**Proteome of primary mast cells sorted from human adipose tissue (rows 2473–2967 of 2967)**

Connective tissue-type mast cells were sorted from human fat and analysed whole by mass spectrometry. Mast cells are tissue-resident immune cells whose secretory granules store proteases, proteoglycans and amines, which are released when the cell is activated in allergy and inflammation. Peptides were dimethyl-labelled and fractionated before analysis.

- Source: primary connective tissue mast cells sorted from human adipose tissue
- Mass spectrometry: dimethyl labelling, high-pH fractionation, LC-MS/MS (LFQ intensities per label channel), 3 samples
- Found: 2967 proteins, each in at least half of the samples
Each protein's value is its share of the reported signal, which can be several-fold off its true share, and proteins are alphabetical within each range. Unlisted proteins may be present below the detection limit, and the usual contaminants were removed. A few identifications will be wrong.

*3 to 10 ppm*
- ABCF3, ATP-binding cassette sub-family F member 3
- ABR, Active breakpoint cluster region-related protein
- ACOT11, Acyl-coenzyme A thioesterase 11
- ACP2, Lysosomal acid phosphatase
- ACSF3, Malonate--CoA ligase ACSF3, mitochondrial
- ADH1B/ADH1A/ADH1C, All-trans-retinol dehydrogenase [NAD(+)] ADH1B
- ADO, 2-aminoethanethiol dioxygenase
- AGAP1, Arf-GAP with GTPase, ANK repeat and PH domain-containing protein 1
- ALDH18A1, Delta-1-pyrroline-5-carboxylate synthase
- ALDH7A1, Alpha-aminoadipic semialdehyde dehydrogenase
- ALG11, GDP-Man:Man(3)GlcNAc(2)-PP-Dol alpha-1,2-mannosyltransferase
- ALS2, Alsin
- ANKRD28, Serine/threonine-protein phosphatase 6 regulatory ankyrin repeat subunit A
- ANO6, Anoctamin-6
- APOL2, Apolipoprotein L2
- APPL2, DCC-interacting protein 13-beta
- ARHGEF7, Rho guanine nucleotide exchange factor 7
- ARMC8, Armadillo repeat-containing protein 8
- ARMH3, Armadillo-like helical domain-containing protein 3
- ARPC5L, Actin-related protein 2/3 complex subunit 5-like protein
- ASPH, Aspartyl/asparaginyl beta-hydroxylase
- ATAD1, Outer mitochondrial transmembrane helix translocase
- ATG3, Ubiquitin-like-conjugating enzyme ATG3
- ATG7, Ubiquitin-like modifier-activating enzyme ATG7
- ATP11B, Phospholipid-transporting ATPase IF
- ATP13A1, Endoplasmic reticulum transmembrane helix translocase
- ATXN10, Ataxin-10
- ATXN2L, Ataxin-2-like protein
- AUP1, Lipid droplet-regulating VLDL assembly factor AUP1
- BLOC1S2, Biogenesis of lysosome-related organelles complex 1 subunit 2
- BNIP2, BCL2/adenovirus E1B 19 kDa protein-interacting protein 2
- BNIP3L/BNIP3, BCL2/adenovirus E1B 19 kDa protein-interacting protein 3-like
- BORCS7, BLOC-1-related complex subunit 7
- BPGM, Bisphosphoglycerate mutase
- BTN3A3, Butyrophilin subfamily 3 member A3
- C11orf54, Ester hydrolase C11orf54
- C2CD5, C2 domain-containing protein 5
- CAPN5, Calpain-5
- CBR4, 3-oxoacyl-[acyl-carrier-protein] reductase
- CCDC88A, Girdin
- CD69, Early activation antigen CD69
- CDC5L, Cell division cycle 5-like protein
- CETN2/CETN1, Centrin-2
- CHCHD6, MICOS complex subunit MIC25
- CHMP4B, Charged multivesicular body protein 4b
- CLCC1, Chloride channel CLIC-like protein 1
- CLIP2, CAP-Gly domain-containing linker protein 2
- CLPB, Mitochondrial disaggregase
- CLPP, ATP-dependent Clp protease proteolytic subunit, mitochondrial
- CMTM6, CKLF-like MARVEL transmembrane domain-containing protein 6
- COA3, Cytochrome c oxidase assembly factor 3 homolog, mitochondrial
- COA7, Cytochrome c oxidase assembly factor 7
- COMMD2, COMM domain-containing protein 2
- COPS7B, COP9 signalosome complex subunit 7b
- COQ8A, Atypical kinase COQ8A, mitochondrial
- CROCC, Rootletin
- CSNK1A1, Casein kinase I isoform alpha
- CSTF1, Cleavage stimulation factor subunit 1
- CTBP2, C-terminal-binding protein 2
- CTCF, Transcriptional repressor CTCF
- CTDSPL2, CTD small phosphatase-like protein 2
- CTNNA1, Catenin alpha-1
- CYLD, Ubiquitin carboxyl-terminal hydrolase CYLD
- DCTN5, Dynactin subunit 5
- DCUN1D1, DCN1-like protein 1
- DDX24, ATP-dependent RNA helicase DDX24
- DDX27, Probable ATP-dependent RNA helicase DDX27
- DHX38, Pre-mRNA-splicing factor ATP-dependent RNA helicase PRP16
- DNAJB6, DnaJ homolog subfamily B member 6
- DNAJC11, DnaJ homolog subfamily C member 11
- DNAJC19, Mitochondrial import inner membrane translocase subunit TIM14
- DNAJC7, DnaJ homolog subfamily C member 7
- DPF2, Zinc finger protein ubi-d4
- DPP9, Dipeptidyl peptidase 9
- EBP, 3-beta-hydroxysteroid-Delta(8),Delta(7)-isomerase
- EDC4, Enhancer of mRNA-decapping protein 4
- EHBP1L1, EH domain-binding protein 1-like protein 1
- EIF2A, Eukaryotic translation initiation factor 2A
- EIF4B, Eukaryotic translation initiation factor 4B
- EIPR1, EARP and GARP complex-interacting protein 1
- EMC2, ER membrane protein complex subunit 2
- EMC8, ER membrane protein complex subunit 8
- EML5/EML6, Echinoderm microtubule-associated protein-like 5
- ENY2, Transcription and mRNA export factor ENY2
- ERMP1, Endoplasmic reticulum metallopeptidase 1
- EVI2B, Protein EVI2B
- EXOSC2, Exosome complex component RRP4
- EXOSC7, Exosome complex component RRP42
- EXOSC9, Exosome complex component RRP45
- FAF2, FAS-associated factor 2
- FAHD2A/FAHD2B, Oxaloacetate tautomerase FAHD2A, mitochondrial
- FHAD1, Forkhead-associated domain-containing protein 1
- FHL3, Four and a half LIM domains protein 3
- FLYWCH2, FLYWCH family member 2
- FRYL, Protein furry homolog-like
- FTSJ3, pre-rRNA 2'-O-ribose RNA methyltransferase FTSJ3
- GABPB1, GA-binding protein subunit beta-1
- GALE, UDP-glucose 4-epimerase
- GAPVD1, GTPase-activating protein and VPS9 domain-containing protein 1
- GATAD2A, Transcriptional repressor p66-alpha
- GCDH, Glutaryl-CoA dehydrogenase, mitochondrial
- GDAP2, Ganglioside-induced differentiation-associated protein 2
- GGPS1, Geranylgeranyl pyrophosphate synthase
- GIMAP6, GTPase IMAP family member 6
- GIT1, ARF GTPase-activating protein GIT1
- GIT2, ARF GTPase-activating protein GIT2
- GNG10/DNAJC25, Guanine nucleotide-binding protein G(I)/G(S)/G(O) subunit gamma-10
- GNPDA2, Glucosamine-6-phosphate deaminase 2
- GOLPH3, Golgi phosphoprotein 3
- GON7, EKC/KEOPS complex subunit GON7
- GSTT2B/GSTT2, Glutathione S-transferase theta-2B
- GTF2F2, General transcription factor IIF subunit 2
- GUK1, Guanylate kinase
- GYS1, Glycogen [starch] synthase, muscle
- HARS2, Histidine--tRNA ligase, mitochondrial
- HAT1, Histone acetyltransferase type B catalytic subunit
- HDGFL2, Hepatoma-derived growth factor-related protein 2
- HIGD1A/HIGD1C, HIG1 domain family member 1A, mitochondrial
- HLA-B, HLA class I histocompatibility antigen, B alpha chain
- HP/HPR, Haptoglobin
- HPX, Hemopexin
- HSBP1, Heat shock factor-binding protein 1
- IFIT5, Interferon-induced protein with tetratricopeptide repeats 5
- IKBKB, Inhibitor of nuclear factor kappa-B kinase subunit beta
- IL1RAP, Interleukin-1 receptor accessory protein
- INPPL1, Phosphatidylinositol 3,4,5-trisphosphate 5-phosphatase 2
- IPO9, Importin-9
- IRF3, Interferon regulatory factor 3
- ISCA2, Iron-sulfur cluster assembly 2 homolog, mitochondrial
- ISG15, Ubiquitin-like protein ISG15
- ITGA5, Integrin alpha-5
- ITGA6, Integrin alpha-6
- ITIH4, Inter-alpha-trypsin inhibitor heavy chain H4
- ITM2B, Integral membrane protein 2B
- JPT1, Jupiter microtubule associated homolog 1
- KIF2A, Kinesin-like protein KIF2A
- KPNA1, Importin subunit alpha-5
- KPNA6, Importin subunit alpha-7
- KRT18, Keratin, type I cytoskeletal 18
- LARP1, La-related protein 1
- LAS1L, Ribosomal biogenesis protein LAS1L
- LAX1, Lymphocyte transmembrane adapter 1
- LIG3, DNA ligase 3
- LRCH1, Leucine-rich repeat and calponin homology domain-containing protein 1
- LRP2, Low-density lipoprotein receptor-related protein 2
- LSM1, U6 snRNA-associated Sm-like protein LSm1
- MAN2A1, Alpha-mannosidase 2
- MAP2K1, Dual specificity mitogen-activated protein kinase kinase 1
- MAPRE3, Microtubule-associated protein RP/EB family member 3
- MAX, Protein max
- MCUB, Calcium uniporter regulatory subunit MCUb, mitochondrial
- MEAK7, MTOR-associated protein MEAK7
- MESD, LRP chaperone MESD
- METAP1, Methionine aminopeptidase 1
- METTL3, N(6)-adenosine-methyltransferase catalytic subunit METTL3
- MIA3, Transport and Golgi organization protein 1 homolog
- MIOS, GATOR2 complex protein MIOS
- MLKL, Mixed lineage kinase domain-like protein
- MMTAG2, Multiple myeloma tumor-associated protein 2
- MON2, Protein MON2 homolog
- MORC3, MORC family CW-type zinc finger protein 3
- MPRIP, Myosin phosphatase Rho-interacting protein
- MRPL11, Large ribosomal subunit protein uL11m
- MRPL16, Large ribosomal subunit protein uL16m
- MRPL19, Large ribosomal subunit protein bL19m
- MRPS18B, Small ribosomal subunit protein mS40
- MRPS9, Small ribosomal subunit protein uS9m
- MTM1, Myotubularin
- MTX1, Metaxin-1
- MVD, Diphosphomevalonate decarboxylase
- MYCBP2, E3 ubiquitin-protein ligase MYCBP2
- MYD88, Myeloid differentiation primary response protein MyD88
- MYH10, Myosin-10
- NAT10, RNA cytidine acetyltransferase
- NBN, Nibrin
- NCOA5, Nuclear receptor coactivator 5
- NDRG3, Protein NDRG3
- NDUFA7, NADH dehydrogenase [ubiquinone] 1 alpha subcomplex subunit 7
- NDUFB7, NADH dehydrogenase [ubiquinone] 1 beta subcomplex subunit 7
- NELFCD, Negative elongation factor C/D
- NLN, Neurolysin, mitochondrial
- NMI, N-myc-interactor
- NMNAT1, Nicotinamide/nicotinic acid mononucleotide adenylyltransferase 1
- NOLC1, Nucleolar and coiled-body phosphoprotein 1
- NOP2, 28S rRNA (cytosine(4447)-C(5))-methyltransferase
- NR2C2AP, Nuclear receptor 2C2-associated protein
- NRM, Nurim
- NUP153, Nuclear pore complex protein Nup153
- NUP43, Nucleoporin Nup43
- NUP85, Nuclear pore complex protein Nup85
- OCIAD1, OCIA domain-containing protein 1
- OGA, Protein O-GlcNAcase
- OGT, UDP-N-acetylglucosamine--peptide N-acetylglucosaminyltransferase 110 kDa subunit
- OXR1, Oxidation resistance protein 1
- PAFAH2, Platelet-activating factor acetylhydrolase 2, cytoplasmic
- PBRM1, Protein polybromo-1
- PCYOX1L, Prenylcysteine oxidase 1-like
- PDCD5, Programmed cell death protein 5
- PDLIM2, PDZ and LIM domain protein 2
- PDPK2P/PDPK1, Putative 3-phosphoinositide-dependent protein kinase 2
- PDXP, Chronophin
- PECAM1, Platelet endothelial cell adhesion molecule
- PFDN5, Prefoldin subunit 5
- PHIP, PH-interacting protein
- PIP4K2C, Phosphatidylinositol 5-phosphate 4-kinase type-2 gamma
- PLCB3, 1-phosphatidylinositol 4,5-bisphosphate phosphodiesterase beta-3
- PLEKHA2, Pleckstrin homology domain-containing family A member 2
- PLSCR1, Phospholipid scramblase 1
- PLXND1, Plexin-D1
- PMPCA, Mitochondrial-processing peptidase subunit alpha
- PNKD, Probable thioesterase PNKD
- POFUT1, GDP-fucose protein O-fucosyltransferase 1
- POGZ, Pogo transposable element with ZNF domain
- POLR2E, DNA-directed RNA polymerases I, II, and III subunit RPABC1
- POLR2L, DNA-directed RNA polymerases I, II, and III subunit RPABC5
- PPIG, Peptidyl-prolyl cis-trans isomerase G
- PPP1R21, Protein phosphatase 1 regulatory subunit 21
- PPP2R5E, Serine/threonine-protein phosphatase 2A 56 kDa regulatory subunit epsilon isoform
- PPP4C, Serine/threonine-protein phosphatase 4 catalytic subunit
- PPWD1, Peptidylprolyl isomerase domain and WD repeat-containing protein 1
- PRKAA1, 5'-AMP-activated protein kinase catalytic subunit alpha-1
- PRPF38A, Pre-mRNA-splicing factor 38A
- PRPF38B, Pre-mRNA-splicing factor 38B
- PRPF4, U4/U6 small nuclear ribonucleoprotein Prp4
- PSME3, Proteasome activator complex subunit 3
- PTGR1, Prostaglandin reductase 1
- PTK2, Focal adhesion kinase 1
- PTPN7, Tyrosine-protein phosphatase non-receptor type 7
- PTPRA, Receptor-type tyrosine-protein phosphatase alpha
- PTRHD1, Putative peptidyl-tRNA hydrolase PTRHD1
- PXN, Paxillin
- PYM1, Partner of Y14 and mago
- QNG1, Queuosine 5'-phosphate N-glycosylase/hydrolase
- RAB24, Ras-related protein Rab-24
- RAB5A, Ras-related protein Rab-5A
- RABL3, Rab-like protein 3
- RANBP3, Ran-binding protein 3
- RBM12B, RNA-binding protein 12B
- RBM17, Splicing factor 45
- RBM4/RBM4B, RNA-binding protein 4
- RBX1, E3 ubiquitin-protein ligase RBX1
- REL, Proto-oncogene c-Rel
- RGS19, Regulator of G-protein signaling 19
- RHOF, Rho-related GTP-binding protein RhoF
- RIC8A, Chaperone Ric-8A
- RING1, E3 ubiquitin-protein ligase RING1
- RIPK1, Receptor-interacting serine/threonine-protein kinase 1
- RIPOR1, Rho family-interacting cell polarization regulator 1
- RMDN1, Regulator of microtubule dynamics protein 1
- RNF40, E3 ubiquitin-protein ligase BRE1B
- RPS28, Small ribosomal subunit protein eS28
- RPS6KA5, Ribosomal protein S6 kinase alpha-5
- RPTOR, Regulatory-associated protein of mTOR
- RRP12, RRP12-like protein
- RTF1, RNA polymerase-associated protein RTF1 homolog
- SAP18, Histone deacetylase complex subunit SAP18
- SCAMP1, Secretory carrier-associated membrane protein 1
- SCLY, Selenocysteine lyase
- SCYL1, N-terminal kinase-like protein
- SEC23B, Protein transport protein Sec23B
- SERBP1, SERPINE1 mRNA-binding protein 1
- SERINC3, Serine incorporator 3
- SGTA, Small glutamine-rich tetratricopeptide repeat-containing protein alpha
- SH3GL1/SH3GL2, Endophilin-A2
- SIPA1L1, Signal-induced proliferation-associated 1-like protein 1
- SLC1A5, Neutral amino acid transporter B(0)
- SLC25A46, Mitochondrial outer membrane protein SLC25A46
- SMAD2, Mothers against decapentaplegic homolog 2
- SNW1, SNW domain-containing protein 1
- SP1, Transcription factor Sp1
- SPATA20, Spermatogenesis-associated protein 20
- SPATS2, Spermatogenesis-associated serine-rich protein 2
- SRC, Proto-oncogene tyrosine-protein kinase Src
- SREK1, Splicing regulatory glutamine/lysine-rich protein 1
- SRRM2, Serine/arginine repetitive matrix protein 2
- SRSF5, Serine/arginine-rich splicing factor 5
- STAMBP, STAM-binding protein
- STAT2, Signal transducer and activator of transcription 2
- STK10, Serine/threonine-protein kinase 10
- STX12, Syntaxin-12
- STXBP1, Syntaxin-binding protein 1
- SURF1, Surfeit locus protein 1
- SYMPK, Symplekin
- SYNE2, Nesprin-2
- SYVN1, E3 ubiquitin-protein ligase synoviolin
- SZRD1, SUZ RNA-binding domain-containing
- TAP2, Antigen peptide transporter 2
- TAPBP, Tapasin
- TBC1D5, TBC1 domain family member 5
- TCOF1, Treacle protein
- TERF2IP, Telomeric repeat-binding factor 2-interacting protein 1
- TEX10, Testis-expressed protein 10
- TFCP2, Alpha-globin transcription factor CP2
- TGOLN2, Trans-Golgi network integral membrane protein 2
- THEM4, Acyl-coenzyme A thioesterase THEM4
- THNSL1, Threonine synthase-like 1
- TMEM50A, Transmembrane protein 50A
- TMUB1, Transmembrane and ubiquitin-like domain-containing protein 1
- TMX2, Thioredoxin-related transmembrane protein 2
- TOR4A, Torsin-4A
- TPPP, Tubulin polymerization-promoting protein
- TPRG1L, Tumor protein p63-regulated gene 1-like protein
- TRAM1, Translocating chain-associated membrane protein 1
- TRIM21, E3 ubiquitin-protein ligase TRIM21
- TRIM24, Transcription intermediary factor 1-alpha
- TRIM32, E3 ubiquitin-protein ligase TRIM32
- TRIO, Triple functional domain protein
- TRIOBP, TRIO and F-actin-binding protein
- TRMT112, Multifunctional methyltransferase subunit TRM112-like protein
- TSC22D3, TSC22 domain family protein 3
- TSFM, Elongation factor Ts, mitochondrial
- TTC1, Tetratricopeptide repeat protein 1
- TTLL12, Tubulin--tyrosine ligase-like protein 12
- TTN, Titin
- TUBA8, Tubulin alpha-8 chain
- TUBG2/TUBG1, Tubulin gamma-2 chain
- TWF1, Twinfilin-1
- TXNL4A, Thioredoxin-like protein 4A
- UBA5, Ubiquitin-like modifier-activating enzyme 5
- UBE2L6, Ubiquitin/ISG15-conjugating enzyme E2 L6
- UBL4A, Ubiquitin-like protein 4A
- UPF2, Regulator of nonsense transcripts 2
- USP10, Ubiquitin carboxyl-terminal hydrolase 10
- VCPIP1, Deubiquitinating protein VCPIP1
- VEZF1, Vascular endothelial zinc finger 1
- VPS13A, Intermembrane lipid transfer protein VPS13A
- VPS33B, Vacuolar protein sorting-associated protein 33B
- VPS36, Vacuolar protein-sorting-associated protein 36
- VPS41, Vacuolar protein sorting-associated protein 41 homolog
- VPS8, Vacuolar protein sorting-associated protein 8 homolog
- WDFY2, WD repeat and FYVE domain-containing protein 2
- WDR77, Methylosome protein WDR77
- WIPF1, WAS/WASL-interacting protein family member 1
- WTAP, Pre-mRNA-splicing regulator WTAP
- XAB2, Pre-mRNA-splicing factor SYF1
- XPO4, Exportin-4
- YBX3, Y-box-binding protein 3
- YIPF5, Protein YIPF5
- YIPF6, Protein YIPF6
- YY1/YY2, Transcriptional repressor protein YY1
- ZCCHC17, Zinc finger CCHC domain-containing protein 17
- ZMYND8, MYND-type zinc finger-containing chromatin reader ZMYND8
- ZNF512, Zinc finger protein 512
- ZPR1, Zinc finger protein ZPR1
- ZZEF1, Zinc finger ZZ-type and EF-hand domain-containing protein 1

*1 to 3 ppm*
- AARSD1, Alanyl-tRNA editing protein Aarsd1
- ACAP1, Arf-GAP with coiled-coil, ANK repeat and PH domain-containing protein 1
- ACTR1B, Beta-centractin
- ADCY7, Adenylate cyclase type 7
- AGO2, Protein argonaute-2
- AGPAT1, 1-acyl-sn-glycerol-3-phosphate acyltransferase alpha
- ALG2, Alpha-1,3/1,6-mannosyltransferase ALG2
- APBB1IP, Amyloid beta A4 precursor protein-binding family B member 1-interacting protein
- ARFGAP3, ADP-ribosylation factor GTPase-activating protein 3
- ARFGEF2, Brefeldin A-inhibited guanine nucleotide-exchange protein 2
- ATP2B1, Plasma membrane calcium-transporting ATPase 1
- BCKDK, Branched-chain alpha-ketoacid dehydrogenase kinase
- BDH1, D-beta-hydroxybutyrate dehydrogenase, mitochondrial
- BNIP1, Vesicle transport protein SEC20
- BORCS5, BLOC-1-related complex subunit 5
- BRD3, Bromodomain-containing protein 3
- CALCOCO2, Calcium-binding and coiled-coil domain-containing protein 2
- CASP3, Caspase-3
- CCNY, Cyclin-Y
- CHAMP1, Chromosome alignment-maintaining phosphoprotein 1
- CHID1, Chitinase domain-containing protein 1
- CHTOP, Chromatin target of PRMT1 protein
- CIAO2A, Cytosolic iron-sulfur assembly component 2A
- CIAPIN1, Anamorsin
- CLASP1, CLIP-associating protein 1
- CNOT9, CCR4-NOT transcription complex subunit 9
- COG1, Conserved oligomeric Golgi complex subunit 1
- CRELD1, Protein disulfide isomerase CRELD1
- CRNKL1, Crooked neck-like protein 1
- CTR9, RNA polymerase-associated protein CTR9 homolog
- CYP4F12, Cytochrome P450 4F12
- DAP3, Small ribosomal subunit protein mS29
- DBR1, Lariat debranching enzyme
- DDX39A, ATP-dependent RNA helicase DDX39A
- DERL1, Derlin-1
- DIS3, Exosome complex exonuclease RRP44
- DNAJB2, DnaJ homolog subfamily B member 2
- EIF2B3, Translation initiation factor eIF2B subunit gamma
- ELF1, ETS-related transcription factor Elf-1
- EP300, Histone acetyltransferase p300
- ERGIC3, Endoplasmic reticulum-Golgi intermediate compartment protein 3
- FAM136A, Protein FAM136A
- FARS2, Phenylalanine--tRNA ligase, mitochondrial
- FGFR1OP2, FGFR1 oncogene partner 2
- FOXK1, Forkhead box protein K1
- GBP2, Guanylate-binding protein 2
- GC, Vitamin D-binding protein
- GGA2, ADP-ribosylation factor-binding protein GGA2
- GMEB1/GMEB2, Glucocorticoid modulatory element-binding protein 1
- GMIP, GEM-interacting protein
- GOLGA5, Golgin subfamily A member 5
- GOLM2, Protein GOLM2
- GSK3A, Glycogen synthase kinase-3 alpha
- GTF2B, Transcription initiation factor IIB
- HBS1L, HBS1-like protein
- IDE, Insulin-degrading enzyme
- IKZF1, DNA-binding protein Ikaros
- INPP5K, Inositol polyphosphate 5-phosphatase K
- INTS13, Integrator complex subunit 13
- ITSN2, Intersectin-2
- KCTD12, BTB/POZ domain-containing protein KCTD12
- KDM2A, Lysine-specific demethylase 2A
- LRRC25, Leucine-rich repeat-containing protein 25
- LRRC40, Leucine-rich repeat-containing protein 40
- MCM3, DNA replication licensing factor MCM3
- MFAP1, Microfibrillar-associated protein 1
- MRPL39, Large ribosomal subunit protein mL39
- MSH6, DNA mismatch repair protein Msh6
- MYBBP1A, Myb-binding protein 1A
- MYO1E, Unconventional myosin-Ie
- NAAA, N-acylethanolamine-hydrolyzing acid amidase
- NDUFB5, NADH dehydrogenase [ubiquinone] 1 beta subcomplex subunit 5, mitochondrial
- NDUFS5, NADH dehydrogenase [ubiquinone] iron-sulfur protein 5
- NFX1, Transcriptional repressor NF-X1
- NOL11, Nucleolar protein 11
- OSBPL2, Oxysterol-binding protein-related protein 2
- OTULIN, Ubiquitin thioesterase otulin
- PAAF1, Proteasomal ATPase-associated factor 1
- PCIF1, mRNA (2'-O-methyladenosine-N(6)-)-methyltransferase
- PCK2, Phosphoenolpyruvate carboxykinase [GTP], mitochondrial
- PDCL3, Phosducin-like protein 3
- PELO, Protein pelota homolog
- PFAS, Phosphoribosylformylglycinamidine synthase
- PGM2L1, Glucose 1,6-bisphosphate synthase
- PHF1, PHD finger protein 1
- PHKB, Phosphorylase b kinase regulatory subunit beta
- PLCG1, 1-phosphatidylinositol 4,5-bisphosphate phosphodiesterase gamma-1
- PMVK, Phosphomevalonate kinase
- POLR1C, DNA-directed RNA polymerases I and III subunit RPAC1
- PPP2R5D, Serine/threonine-protein phosphatase 2A 56 kDa regulatory subunit delta isoform
- PPP4R1, Serine/threonine-protein phosphatase 4 regulatory subunit 1
- PPP6R2, Serine/threonine-protein phosphatase 6 regulatory subunit 2
- PRRC2C, Protein PRRC2C
- PUM1, Pumilio homolog 1
- RANBP10, Ran-binding protein 10
- RBM10, RNA-binding protein 10
- RCN1, Reticulocalbin-1
- RINT1, RAD50-interacting protein 1
- RNF114, E3 ubiquitin-protein ligase RNF114
- RNF170, E3 ubiquitin-protein ligase RNF170
- RPE, Ribulose-phosphate 3-epimerase
- SEL1L, Protein sel-1 homolog 1
- SEMA4D, Semaphorin-4D
- SLC25A22, Mitochondrial glutamate carrier 1
- SLC4A1AP, Kanadaptin
- SP100, Nuclear autoantigen Sp-100
- TBCE, Tubulin-specific chaperone E
- TGFB1, Transforming growth factor beta-1 proprotein
- THOC3, THO complex subunit 3
- THRAP3, Thyroid hormone receptor-associated protein 3
- THTPA, Thiamine-triphosphatase
- TIA1, Cytotoxic granule associated RNA binding protein TIA1
- TMA16, Translation machinery-associated protein 16
- TMEM160, Transmembrane protein 160
- TMEM50B, Transmembrane protein 50B
- TOMM40L, Mitochondrial import receptor subunit TOM40B
- TOMM6, Mitochondrial import receptor subunit TOM6 homolog
- TRIP10, Cdc42-interacting protein 4
- TXNIP, Thioredoxin-interacting protein
- UBE2J1, Ubiquitin-conjugating enzyme E2 J1
- UBE2O, (E3-independent) E2 ubiquitin-conjugating enzyme
- UBE2V2, Ubiquitin-conjugating enzyme E2 variant 2
- UBE4A, Ubiquitin conjugation factor E4 A
- UBQLN2, Ubiquilin-2
- UBR7, Putative E3 ubiquitin-protein ligase UBR7
- USP48, Ubiquitin carboxyl-terminal hydrolase 48
- UTP18, U3 small nucleolar RNA-associated protein 18 homolog
- VIRMA, Protein virilizer homolog
- WAPL, Wings apart-like protein homolog
- WDR26, WD repeat-containing protein 26
- YTHDF3/YTHDF1, YTH domain-containing family protein 3
- ZC3H11A, Zinc finger CCCH domain-containing protein 11A
- ZEB2, Zinc finger E-box-binding homeobox 2
- ZMYND11, Zinc finger MYND domain-containing protein 11

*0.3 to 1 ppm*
- AASDHPPT, L-aminoadipate-semialdehyde dehydrogenase-phosphopantetheinyl transferase
- AGFG1, Arf-GAP domain and FG repeat-containing protein 1
- AIDA, Axin interactor, dorsalization-associated protein
- ARID1A, AT-rich interactive domain-containing protein 1A
- CCNK, Cyclin-K
- CHKB, Choline/ethanolamine kinase
- CPSF4, Cleavage and polyadenylation specificity factor subunit 4
- DLG1, Disks large homolog 1
- PARN, Poly(A)-specific ribonuclease PARN
- PMS2, Mismatch repair endonuclease PMS2
- SHARPIN, Sharpin
- SMARCC1, SWI/SNF complex subunit SMARCC1
- SPTLC2, Serine palmitoyltransferase 2
- TAP1, Antigen peptide transporter 1
- TBC1D23, TBC1 domain family member 23
- USP11, Ubiquitin carboxyl-terminal hydrolase 11